# Proteins of the adult male Drosophila melanogaster gut 6 h after oral Pseudomonas entomophila infection (rows 1–245 of 4919)

Adult male fruit flies were fed the Gram-negative insect pathogen Pseudomonas entomophila. Their whole intestines were dissected 6 hours later, with 30 guts pooled per sample. Ingesting this bacterium damages the gut epithelium and triggers oxidative stress, and males survive it better than females.

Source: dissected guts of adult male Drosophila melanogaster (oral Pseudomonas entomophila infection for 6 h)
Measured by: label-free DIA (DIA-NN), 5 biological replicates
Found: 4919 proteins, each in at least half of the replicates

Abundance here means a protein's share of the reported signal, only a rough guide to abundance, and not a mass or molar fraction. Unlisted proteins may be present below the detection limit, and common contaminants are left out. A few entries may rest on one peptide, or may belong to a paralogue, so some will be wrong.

symbol,protein_id,name,matched_species,share (%)
Act42A/Act79B/Act5C/…,P02572,Actin-42A,Drosophila melanogaster,3.8
eEF1alpha2/eEF1alpha1,P05303,Elongation factor 1-alpha 2,Drosophila melanogaster,1.6
Act79B/Act5C/Act57B/…,P02574,"Actin, larval muscle",Drosophila melanogaster,1.6
His2Av/His2A,P08985,Histone H2A.v,Drosophila melanogaster,1.4
sesB,Q26365,"ADP,ATP carrier protein",Drosophila melanogaster,1.3
Idh,B7Z0E0,Isocitrate dehydrogenase,Drosophila melanogaster,1.2
blw,P35381,"ATP synthase subunit alpha, mitochondrial",Drosophila melanogaster,1.2
Cs1,Q9W401,"Probable citrate synthase, mitochondrial",Drosophila melanogaster,1.2
Pebp1,Q9VD01,LP12095p,Drosophila melanogaster,0.94
ATPsynbeta,Q05825,"ATP synthase subunit beta, mitochondrial",Drosophila melanogaster,0.84
fabp,Q8INK3,"Fatty acid binding protein, isoform C",Drosophila melanogaster,0.83
His2B,P02283,Histone H2B,Drosophila melanogaster,0.72
His3.3A/His3.3B/His3,C0HL66,Histone H3.3A,Drosophila melanogaster,0.65
Adh,P00334,Alcohol dehydrogenase,Drosophila melanogaster,0.65
P5CS,Q9VNW6,Delta-1-pyrroline-5-carboxylate synthase,Drosophila melanogaster,0.64
Act57B,P53501,Actin-57B,Drosophila melanogaster,0.62
Ar1,M9PF61,Aldo-keto reductase 1B,Drosophila melanogaster,0.59
Dmel\CG3609,Q9VQB4,"Trans-1,2-dihydrobenzene-1,2-diol dehydrogenase",Drosophila melanogaster,0.59
betaTub60D/betaTub85D/betaTub56D,P08841,Tubulin beta-3 chain,Drosophila melanogaster,0.52
Vha68-2,Q27331,V-type proton ATPase catalytic subunit A isoform 2,Drosophila melanogaster,0.52
RpL23,P48159,Large ribosomal subunit protein uL14,Drosophila melanogaster,0.47
His4,P84040,Histone H4,Drosophila melanogaster,0.46
porin,Q94920,Voltage-dependent anion-selective channel,Drosophila melanogaster,0.45
GstD1,P20432,Glutathione S-transferase D1,Drosophila melanogaster,0.44
eEF1alpha1,P08736,Elongation factor 1-alpha 1,Drosophila melanogaster,0.41
Mal-A6,A1Z7F1,Alpha-glucosidase,Drosophila melanogaster,0.4
Vha55,P31409,V-type proton ATPase subunit B,Drosophila melanogaster,0.39
Mal-A1,P07190,Maltase A1,Drosophila melanogaster,0.39
Mhc,P05661,"Myosin heavy chain, muscle",Drosophila melanogaster,0.35
RpS25,P48588,Small ribosomal subunit protein eS25,Drosophila melanogaster,0.35
RpL4,P09180,Large ribosomal subunit protein uL4,Drosophila melanogaster,0.34
RpL12,Q9W1B9,60S ribosomal protein L12,Drosophila melanogaster,0.34
RpS14a/RpS14b,C0HKA0,Small ribosomal subunit protein uS11A,Drosophila melanogaster,0.33
mt:CoII,P00408,Cytochrome c oxidase subunit 2,Drosophila melanogaster,0.32
CG15347-RB,F0JAP7,LP18071p,Drosophila melanogaster,0.32
RpS6,P29327,Small ribosomal subunit protein eS6,Drosophila melanogaster,0.31
RpS23,Q8T3U2,Small ribosomal subunit protein uS12,Drosophila melanogaster,0.31
Mpcp1,Q0E8E8,"Phosphate carrier protein, mitochondrial",Drosophila melanogaster,0.31
Argk1,P48610,Arginine kinase 1,Drosophila melanogaster,0.3
Hsc70-4,P11147,Heat shock 70 kDa protein cognate 4,Drosophila melanogaster,0.3
Had1,Q9VXI1,"Beta hydroxy acid dehydrogenase 1, isoform A",Drosophila melanogaster,0.29
Tkt,Q9VHN7,transketolase,Drosophila melanogaster,0.29
RpL9,P50882,Large ribosomal subunit protein uL6,Drosophila melanogaster,0.28
mAcon1,Q9VIE8,"Aconitate hydratase, mitochondrial",Drosophila melanogaster,0.28
RpL39,O16130,Large ribosomal subunit protein eL39,Drosophila melanogaster,0.28
RpL7A,P46223,Large ribosomal subunit protein eL8,Drosophila melanogaster,0.27
Mdh2,Q9VEB1,"Malate dehydrogenase, mitochondrial",Drosophila melanogaster,0.27
Vha26,P54611,V-type proton ATPase subunit E,Drosophila melanogaster,0.27
Mlp60A,P53777,Muscle LIM protein 1,Drosophila melanogaster,0.27
RpL10,O61231,Large ribosomal subunit protein uL16,Drosophila melanogaster,0.26
Hsp83,P02828,Heat shock protein 83,Drosophila melanogaster,0.26
ATPsynF,Q9W141,"Putative ATP synthase subunit f, mitochondrial",Drosophila melanogaster,0.25
RpL13A,Q9VNE9,Large ribosomal subunit protein uL13,Drosophila melanogaster,0.25
alphaTub84B/alphaTub85E,P06603,Tubulin alpha-1 chain,Drosophila melanogaster,0.25
RpS7,Q9VA91,Small ribosomal subunit protein eS7,Drosophila melanogaster,0.25
ATPsyngamma,O01666,"ATP synthase subunit gamma, mitochondrial",Drosophila melanogaster,0.25
tobi,Q9VBR6,RE74917p,Drosophila melanogaster,0.25
Cat,P17336,Catalase,Drosophila melanogaster,0.24
eEF2,P13060,Eukaryotic translation elongation factor 2,Drosophila melanogaster,0.24
RpL31,Q9V597,Large ribosomal subunit protein eL31,Drosophila melanogaster,0.24
RpS2,P31009,Small ribosomal subunit protein uS5,Drosophila melanogaster,0.24
Mtpbeta,Q9W1H8,acetyl-CoA C-acyltransferase,Drosophila melanogaster,0.24
Gapdh1/Gapdh2,P07486,Glyceraldehyde-3-phosphate dehydrogenase 1,Drosophila melanogaster,0.24
Hsp68/Hsc70-2/Hsc70-4/…,O97125,Heat shock protein 68,Drosophila melanogaster,0.23
RpL13,P41126,Large ribosomal subunit protein eL13,Drosophila melanogaster,0.23
Cyt-c-p,P84029,Cytochrome c-2,Drosophila melanogaster,0.23
14-3-3zeta,P29310,14-3-3 protein zeta,Drosophila melanogaster,0.23
RpS5a/RpS5b,Q24186,Small ribosomal subunit protein uS7A,Drosophila melanogaster,0.23
RpS9,P55935,Small ribosomal subunit protein uS4,Drosophila melanogaster,0.23
mdcds_23070,A1Z8Z9,Uncharacterized protein,Drosophila melanogaster,0.23
RpL7,P32100,Large ribosomal subunit protein uL30,Drosophila melanogaster,0.22
UQCR-C2,Q9VV75,AT02348p,Drosophila melanogaster,0.22
AOX1,Q9VF53,Aldehyde oxidase 1,Drosophila melanogaster,0.22
RpL14,P55841,Large ribosomal subunit protein eL14,Drosophila melanogaster,0.21
ALT,Q9VYD9,Alanine transaminase,Drosophila melanogaster,0.21
Mcad,Q9VSA3,"Medium-chain specific acyl-CoA dehydrogenase, mitochondrial",Drosophila melanogaster,0.21
RpL27A,P41092,Large ribosomal subunit protein uL15,Drosophila melanogaster,0.21
ATPsynG,Q9VKM3,ATP synthase subunit,Drosophila melanogaster,0.21
Vha68-1/Vha68-2,P48602,V-type proton ATPase catalytic subunit A isoform 1,Drosophila melanogaster,0.2
anon-WO0153538.36,Q9VAC1,Acetyl-CoA hydrolase,Drosophila melanogaster,0.2
Mdh1,Q9VKX2,Malate dehydrogenase,Drosophila melanogaster,0.2
Aldh,Q9VLC5,Aldehyde dehydrogenase,Drosophila melanogaster,0.2
RpL26,Q9VVU2,GEO07453p1,Drosophila melanogaster,0.2
RpL11,P46222,Large ribosomal subunit protein uL5,Drosophila melanogaster,0.2
RpL8,Q9V3G1,Large ribosomal subunit protein uL2,Drosophila melanogaster,0.19
Hsp60A/Hsp60C,O02649,Heat shock protein 60A,Drosophila melanogaster,0.19
Gapdh2,P07487,Glyceraldehyde-3-phosphate dehydrogenase 2,Drosophila melanogaster,0.19
RpL10Ab,Q9VTP4,Large ribosomal subunit protein uL1,Drosophila melanogaster,0.19
RpL35A,Q9VNB9,60S ribosomal protein L35a,Drosophila melanogaster,0.19
RpL18A,P41093,Large ribosomal subunit protein eL20,Drosophila melanogaster,0.19
ND-51,Q9VMI3,"NADH dehydrogenase [ubiquinone] flavoprotein 1, mitochondrial",Drosophila melanogaster,0.19
Dmel\CG5399,Q9VF46,GH25158p,Drosophila melanogaster,0.19
RpL6,Q9V9W3,60S ribosomal protein L6,Drosophila melanogaster,0.19
Mpcp2,Q0E8E8,"Phosphate carrier protein, mitochondrial",Drosophila melanogaster,0.19
RpL3,O16797,Large ribosomal subunit protein uL3,Drosophila melanogaster,0.19
RpS19a,P39018,Small ribosomal subunit protein eS19A,Drosophila melanogaster,0.18
Hsc70-3,P29844,Endoplasmic reticulum chaperone BiP,Drosophila melanogaster,0.18
RpS4,P41042,Small ribosomal subunit protein eS4,Drosophila melanogaster,0.18
EG:BACR7A4.14,Q9U1L2,EG:BACR7A4.14 protein,Drosophila melanogaster,0.18
RpL18,Q9VS34,Large ribosomal subunit protein eL18,Drosophila melanogaster,0.18
Gdh,P54385,"Glutamate dehydrogenase, mitochondrial",Drosophila melanogaster,0.18
GstD8,Q9VG92,Glutathione S transferase D8,Drosophila melanogaster,0.17
fiz,Q9VY04,"Fezzik, isoform A",Drosophila melanogaster,0.17
RpL28,Q9VZS5,Large ribosomal subunit protein eL28,Drosophila melanogaster,0.17
RpS15Aa,P48149,Small ribosomal subunit protein uS8A,Drosophila melanogaster,0.17
RpL22,P50887,Large ribosomal subunit protein eL22,Drosophila melanogaster,0.17
RpL27,Q9VBN5,60S ribosomal protein L27,Drosophila melanogaster,0.17
RpS13,Q03334,Small ribosomal subunit protein uS15,Drosophila melanogaster,0.17
COX4,Q9VIQ8,Cytochrome c oxidase subunit 4,Drosophila melanogaster,0.17
Atpalpha,P13607,Sodium/potassium-transporting ATPase subunit alpha,Drosophila melanogaster,0.16
Ald1,P07764,Fructose-bisphosphate aldolase,Drosophila melanogaster,0.16
eIF4A,Q02748,Eukaryotic initiation factor 4A,Drosophila melanogaster,0.16
Cyp6d5,Q9VFP1,Probable cytochrome P450 6d5,Drosophila melanogaster,0.16
UQCR-C1,Q9VFF0,Mitochondrial-processing peptidase subunit beta,Drosophila melanogaster,0.16
awd,P08879,Nucleoside diphosphate kinase,Drosophila melanogaster,0.16
RpS27A/RpL40,P15357,Ubiquitin-ribosomal protein eS31 fusion protein,Drosophila melanogaster,0.16
CT14230,Q9W2C5,DUF753 domain-containing protein,Drosophila melanogaster,0.16
ETFB,Q0KHZ6,Electron transfer flavoprotein subunit beta,Drosophila melanogaster,0.16
RpL38,Q9W5N2,Large ribosomal subunit protein eL38,Drosophila melanogaster,0.16
Cyp28d1,Q9VMT5,Probable cytochrome P450 28d1,Drosophila melanogaster,0.16
RFeSP,Q9VQ29,"Cytochrome b-c1 complex subunit Rieske, mitochondrial",Drosophila melanogaster,0.16
RpL23A,Q9W0A8,FI01658p,Drosophila melanogaster,0.15
Gp93,Q9VAY2,Heat shock protein 83,Drosophila melanogaster,0.15
RpL34a,Q9VBH8,60S ribosomal protein L34,Drosophila melanogaster,0.15
Mfe2,Q9VXJ0,Peroxisomal multifunctional enzyme type 2,Drosophila melanogaster,0.15
tuf1,Q1IFW8,Elongation factor Tu,Pseudomonas entomophila,0.15
Eno,P15007,Enolase,Drosophila melanogaster,0.15
PHGPx,Q8IRD3,Glutathione peroxidase,Drosophila melanogaster,0.15
Vha13,Q9XZH6,V-type proton ATPase subunit G,Drosophila melanogaster,0.15
RpS3A,P55830,Small ribosomal subunit protein eS1,Drosophila melanogaster,0.14
RpL32,P04359,Large ribosomal subunit protein eL32,Drosophila melanogaster,0.14
capt,Q9VPX6,Adenylyl cyclase-associated protein,Drosophila melanogaster,0.14
Pgd,P41572,"6-phosphogluconate dehydrogenase, decarboxylating",Drosophila melanogaster,0.14
ERp60,Q3YMU0,Protein disulfide-isomerase,Drosophila melanogaster,0.14
GH07925p,Q9VVU1,"Short/branched chain specific acyl-CoA dehydrogenase, mitochondrial",Drosophila melanogaster,0.14
Cyp1,P25007,Peptidyl-prolyl cis-trans isomerase,Drosophila melanogaster,0.14
RpL15,O17445,Large ribosomal subunit protein eL15,Drosophila melanogaster,0.14
Echs1,Q7JR58,"Enoyl-CoA hydratase, short chain 1, isoform A",Drosophila melanogaster,0.14
muc,Q9VM14,"Dihydrolipoyllysine-residue acetyltransferase component of pyruvate dehydrogenase complex, mitochondrial",Drosophila melanogaster,0.13
wal,Q7KN94,Electron transfer flavoprotein subunit alpha,Drosophila melanogaster,0.13
RpL17,Q9W3W8,Large ribosomal subunit protein uL22,Drosophila melanogaster,0.13
Tm1,P49455,"Tropomyosin-1, isoforms 33/34",Drosophila melanogaster,0.13
UQCR-Q,Q9VVH5,Cytochrome b-c1 complex subunit 8,Drosophila melanogaster,0.13
D2hgdh,Q7K511,"D-2-hydroxyglutarate dehydrogenase, mitochondrial",Drosophila melanogaster,0.13
ATPsynO,Q24439,"ATP synthase subunit O, mitochondrial",Drosophila melanogaster,0.13
Prx2,Q9V3P0,Peroxiredoxin 2,Drosophila melanogaster,0.13
GstE6,A1ZB71,Glutathione S transferase E6,Drosophila melanogaster,0.13
up,P19351,"Troponin T, skeletal muscle",Drosophila melanogaster,0.13
Men-b,E1JIZ4,Malic enzyme,Drosophila melanogaster,0.13
RpS8,Q8MLY8,Small ribosomal subunit protein eS8,Drosophila melanogaster,0.13
PCB,Q0E9E2,Pyruvate carboxylase,Drosophila melanogaster,0.13
Taldo,Q9W1G0,Probable transaldolase,Drosophila melanogaster,0.13
Tm2/Tm1,P09491,Tropomyosin-2,Drosophila melanogaster,0.13
Vha44,Q9V7N5,V-type proton ATPase subunit C,Drosophila melanogaster,0.12
FOHSDR,Q9VDC0,GH01837p,Drosophila melanogaster,0.12
Pdi,P54399,Protein disulfide-isomerase,Drosophila melanogaster,0.12
RpS16,Q9W237,Small ribosomal subunit protein uS9,Drosophila melanogaster,0.12
Mal-A7,A1Z7F2,Alpha-glucosidase,Drosophila melanogaster,0.12
Dip-B,Q9VFQ9,"Dipeptidase B, isoform A",Drosophila melanogaster,0.12
RpS18,P41094,Small ribosomal subunit protein uS13,Drosophila melanogaster,0.12
tsr,P45594,Cofilin/actin-depolymerizing factor homolog,Drosophila melanogaster,0.12
RpL30,Q9VJ19,60S ribosomal protein L30,Drosophila melanogaster,0.12
RpL5,Q9W5R8,Large ribosomal subunit protein uL18,Drosophila melanogaster,0.12
Past1,Q8T8W3,AT21416p,Drosophila melanogaster,0.12
RpLP0,P19889,Large ribosomal subunit protein uL10,Drosophila melanogaster,0.12
RpS3,Q06559,Small ribosomal subunit protein uS3,Drosophila melanogaster,0.12
Gdi,Q9VLB7,Rab GDP dissociation inhibitor,Drosophila melanogaster,0.12
speck,Q94521,Arylalkylamine N-acetyltransferase 1,Drosophila melanogaster,0.12
CNBP,Q8T8R1,CCHC-type zinc finger nucleic acid binding protein,Drosophila melanogaster,0.12
Dmel\CG31198,Q8IN25,Aminopeptidase,Drosophila melanogaster,0.12
RpL21,Q9V9M7,60S ribosomal protein L21,Drosophila melanogaster,0.12
Pyk,O62619,Pyruvate kinase,Drosophila melanogaster,0.12
Myo61F,Q23979,Unconventional myosin IC,Drosophila melanogaster,0.12
Rack1,O18640,Small ribosomal subunit protein RACK1,Drosophila melanogaster,0.12
RpL35,Q9W499,60S ribosomal protein L35,Drosophila melanogaster,0.12
CG13657,Q9VBT4,IP12282p,Drosophila melanogaster,0.12
Dmel\CG9331,Q8SZU0,Glyoxylate reductase/hydroxypyruvate reductase,Drosophila melanogaster,0.11
Eip55E,Q7JXZ2,Cystathionine gamma-lyase,Drosophila melanogaster,0.11
Rab1,O18332,FI01544p,Drosophila melanogaster,0.11
cype,Q9VMS1,"Cyclope, isoform A",Drosophila melanogaster,0.11
Gs2,P20478,Glutamine synthetase 2 cytoplasmic,Drosophila melanogaster,0.11
Vha36-1,Q9V7D2,V-type proton ATPase subunit D 1,Drosophila melanogaster,0.11
RpS30,Q9VDH8,"Ribosomal protein S30, isoform A",Drosophila melanogaster,0.11
RpS17,P17704,Small ribosomal subunit protein eS17,Drosophila melanogaster,0.11
Dmel\CG1907,Q9VAJ9,Mitochondrial 2-oxoglutarate/malate carrier protein,Drosophila melanogaster,0.11
RpS11,Q0E9B6,Small ribosomal subunit protein uS17,Drosophila melanogaster,0.11
Idh3g,Q8MT18,"Isocitrate dehydrogenase (NAD(+)) 3 non-catalytic subunit gamma, isoform A",Drosophila melanogaster,0.11
CG3884-RB,C6SV36,IP19903p,Drosophila melanogaster,0.11
RpS10b,Q9VWG3,Small ribosomal subunit protein eS10B,Drosophila melanogaster,0.11
smp-30,H8F4T3,Regucalcin,Drosophila melanogaster,0.11
alpha-KGDHC,Q9VGQ1,"Dihydrolipoyllysine-residue succinyltransferase component of 2-oxoglutarate dehydrogenase complex, mitochondrial",Drosophila melanogaster,0.11
CT9987,Q9W0J9,GH07301p,Drosophila melanogaster,0.11
GstE9,Q7K8X7,Glutathione S transferase E9,Drosophila melanogaster,0.1
Idh3a,Q9VWH4,"Probable isocitrate dehydrogenase [NAD] subunit alpha, mitochondrial",Drosophila melanogaster,0.1
SERCA,P22700,Calcium-transporting ATPase sarcoplasmic/endoplasmic reticulum type,Drosophila melanogaster,0.1
GstE3,A1ZB68,FI01423p,Drosophila melanogaster,0.1
Irp-1A,Q9VCV4,Cytoplasmic aconitate hydratase,Drosophila melanogaster,0.1
sta,P38979,Small ribosomal subunit protein uS2,Drosophila melanogaster,0.1
E3,Q9VVL7,Dihydrolipoyl dehydrogenase,Drosophila melanogaster,0.1
Cyp6a2/Cyp6a23/Cyp6a20,P33270,Cytochrome P450 6a2,Drosophila melanogaster,0.1
l(2)efl,P82147,Protein lethal(2)essential for life,Drosophila melanogaster,0.1
Gss2,Q86B44,Glutathione synthetase,Drosophila melanogaster,0.1
Mlc2,P18432,Myosin regulatory light chain 2,Drosophila melanogaster,0.1
Trxr1,P91938,"Thioredoxin reductase 1, mitochondrial",Drosophila melanogaster,0.1
ATPsynD,Q24251,"ATP synthase subunit d, mitochondrial",Drosophila melanogaster,0.1
LManVI,Q9VLH9,Alpha-mannosidase,Drosophila melanogaster,0.1
scu,O18404,3-hydroxyacyl-CoA dehydrogenase type-2,Drosophila melanogaster,0.099
Acaa,Q9VL70,HL08109p,Drosophila melanogaster,0.099
Cyp12a4,Q9VE00,"Probable cytochrome P450 12a4, mitochondrial",Drosophila melanogaster,0.099
Phgdh,Q9VKI8,GH03305p,Drosophila melanogaster,0.098
Got2,Q8IPY3,Aspartate aminotransferase,Drosophila melanogaster,0.098
RpS24,Q9W229,40S ribosomal protein S24,Drosophila melanogaster,0.098
Sec61beta,Q7JZN0,Protein transport protein Sec61 subunit beta,Drosophila melanogaster,0.097
RpL36,P49630,Large ribosomal subunit protein eL36,Drosophila melanogaster,0.097
Pdha,Q7KVX1,Pyruvate dehydrogenase E1 component subunit alpha,Drosophila melanogaster,0.097
Prm,P35415,"Paramyosin, long form",Drosophila melanogaster,0.097
ATPsynB,Q94516,"ATP synthase subunit b, mitochondrial",Drosophila melanogaster,0.097
Moe,P46150,Moesin/ezrin/radixin homolog 1,Drosophila melanogaster,0.097
alpha-Spec,P13395,Spectrin alpha chain,Drosophila melanogaster,0.096
RpL24,Q9VJY6,Large ribosomal subunit protein eL24,Drosophila melanogaster,0.096
Ak2,Q9U915,Adenylate kinase 2,Drosophila melanogaster,0.096
Mf,Q9VFC7,Mf5 protein,Drosophila melanogaster,0.095
mesh,Q0KHY3,Protein mesh,Drosophila melanogaster,0.095
RpS20,P55828,Small ribosomal subunit protein uS10,Drosophila melanogaster,0.095
Chchd2,Q9VX77,"Coiled-coil-helix-coiled-coil-helix domain containing 2, isoform A",Drosophila melanogaster,0.094
Ogdh,A8JNU6,Oxoglutarate dehydrogenase (succinyl-transferring),Drosophila melanogaster,0.093
CT33083,Q9VBT8,IP11925p,Drosophila melanogaster,0.093
Ugt37D1,Q9VJH8,FI03416p,Drosophila melanogaster,0.092
Dmel\CG31087,Q9VBS6,"Uncharacterized protein, isoform A",Drosophila melanogaster,0.091
Arf1,P61209,ADP-ribosylation factor 1,Drosophila melanogaster,0.09
Bsg,Q7KTJ7,"Basigin, isoform G",Drosophila melanogaster,0.089
betaTub56D,Q24560,Tubulin beta-1 chain,Drosophila melanogaster,0.088
wupA,P36188,Troponin I,Drosophila melanogaster,0.087
Dmel\CG17109,Q9VCR0,N-acyl-aliphatic-L-amino acid amidohydrolase,Drosophila melanogaster,0.087
Srg2,Q961K4,GH19118p,Drosophila melanogaster,0.087
Got1,A1ZAA5,"Glutamate oxaloacetate transaminase 1, isoform B",Drosophila melanogaster,0.087
Gale,Q9W0P5,UDP-glucose 4-epimerase,Drosophila melanogaster,0.087
CG17896,Q7KW39,"Probable methylmalonate-semialdehyde/malonate-semialdehyde dehydrogenase [acylating], mitochondrial",Drosophila melanogaster,0.086
Men,Q9VG31,Malic enzyme,Drosophila melanogaster,0.085
RpL19,P36241,Large ribosomal subunit protein eL19,Drosophila melanogaster,0.085
nrv1,Q24046,Sodium/potassium-transporting ATPase subunit beta-1,Drosophila melanogaster,0.085
Vha100-2,Q9VE75,V-type proton ATPase subunit a,Drosophila melanogaster,0.085
chic,P25843,Profilin,Drosophila melanogaster,0.084
Fim,Q8IQZ7,FI19014p1,Drosophila melanogaster,0.084
CG5839,Q8SWX4,Aminopeptidase,Drosophila melanogaster,0.083

Mitochondrial enzymes such as isocitrate dehydrogenase, citrate synthase and ATP synthase subunits rank high, together with actin, elongation factor 1-alpha and alcohol dehydrogenase. Because the whole gut was taken with its contents, some of the identified proteins belong to the ingested bacterium and not to the fly.